== Plasmodium falciparum Serine/threonine-protein phosphatase (PF3D7_1018200) ==

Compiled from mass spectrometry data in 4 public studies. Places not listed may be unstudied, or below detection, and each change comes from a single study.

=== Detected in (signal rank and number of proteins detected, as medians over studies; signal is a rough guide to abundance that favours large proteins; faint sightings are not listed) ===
cultured cells (Plasmodium falciparum with Homo sapiens) — no. 1200 of 2500 (1 study)
cultured cells — no. 1600 of 3800 (2 studies, 480 to 2600)
gametocytes — no. 2700 of 4300 (1 study)

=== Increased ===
Plasmodium falciparum parasites in cultured human red blood cells, whole cell lysate; GID2 knockout vs wild type: 1.7-fold (n=5)

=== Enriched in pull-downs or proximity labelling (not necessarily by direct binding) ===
streptavidin pull-downs from Plasmodium falciparum PfPhIL1-BirA-GFP blood-stage parasites vs streptavidin pull-downs from Plasmodium falciparum 3D7 blood-stage parasites; PhIL1-BirA-GFP with biotin vs wild-type 3D7 with biotin: 6.4-fold (n=2)
streptavidin pull-downs from Plasmodium falciparum PfPhIL1-BirA-GFP blood-stage parasites, biotinylated peptide eluate vs streptavidin pull-downs from Plasmodium falciparum 3D7 blood-stage parasites, biotinylated peptide eluate; PhIL1-BirA-GFP with biotin vs wild-type 3D7 with biotin: 7.5-fold (n=2)